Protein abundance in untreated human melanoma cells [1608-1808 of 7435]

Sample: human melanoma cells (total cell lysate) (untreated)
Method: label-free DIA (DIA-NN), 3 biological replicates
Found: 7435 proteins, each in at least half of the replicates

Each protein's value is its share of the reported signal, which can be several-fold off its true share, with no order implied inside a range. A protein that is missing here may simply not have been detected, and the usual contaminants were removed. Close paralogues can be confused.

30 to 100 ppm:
AACS
ABCF3
ABLIM1
ACYP1
ADD1
ADGRG1
ADK
AFG2A
ALDH18A1
ANAPC7
ANK2
ARF5
ARFGEF2
ARIH1
ATL3
B3GLCT
BDH2
BTAF1
C11orf98
CADM4
CASP6
CCDC50
CDC5L
CDKN2AIP
CFDP1
CNOT10
COG5
COX17
CSTF3
CUL2
CUTA
DBR1
DDX20
DDX46
DENR
DHCR7
DHPS
DLST
DNAJC3
DOCK7
DPP9
DUS3L
DUSP23
DYNLRB1
EIF4EBP1
EML2
EPB41L2
EPHX1
EPS8
ERI3
EXOSC4
EXOSC7
EXOSC8
FAM114A2
FER
FKBP7
FLII
FUCA1
GATD3
GIGYF2
GLRX
GLS
GNAS
GNB2
GNL3
GPKOW
GRPEL1
GRSF1
GSK3B
GSTT2B
GTF2B
GTF3C4
HAGH
HIBADH
HLA-A
HNRNPH2
HP1BP3
HPGD
INPPL1
IRS2
ITGAV
KRT18
LCMT1
LIN7C
LMO7
LSM14A
MAN2B1
MAN2C1
MAP2K2
MCM10
MCRIP1
MED15
MEMO1
MGST2
MOCS3
MRI1
MRPL12
NACC1
NCAPG
NCAPH
NCK2
NDRG3
NELFCD
NOP58
NPC1
NRBP1
NUBP1
NUCB1
NUDT4
NUP50
OAS3
OGFR
OGT
PAAF1
PALS2
PAPOLA
PAXX
PCBD1
PDS5A
PDXP
PHF6
PHPT1
PHYKPL
PIK3C3
PITPNA
PLA2G15
PLEKHF2
POFUT2
POLR1B
POLR1F
POLR2H
POLR2L
PON2
PPFIBP1
PPP6R3
PRPF4
PRRC1
PRRC2C
PSMG1
PURB
QTRT1
RABL6
RBBP5
RFC4
RFX1
RNF20
RPL37A
RPRD1A
RPS27L
RRAGB/RRAGA
RRAGC
RRP9
RTCA
RWDD4
SDF2L1
SEH1L
SIPA1
SLC1A5
SLC2A1
SLC35B2
SLC37A3
SMARCC1
SMARCE1
SMYD5
SNRPB2
SNW1
SNX27
SNX6
SPAG9
SPC25
SPRED2
STAU1
STK10
STT3B
SUCLA2
SUPT4H1
SUPT6H
TECR
THOC3
THUMPD3
TMEM263
TOLLIP
TOM1L2
TPD52L1
TRAPPC3
TRNT1
U2AF1L4
UBFD1
UBL4A
UBQLN1
USP13
USP15
VASP
VCPIP1
VDAC1
VPS36
VPS39
WASH3P/WASH2P
WDR4
WRNIP1
XRCC4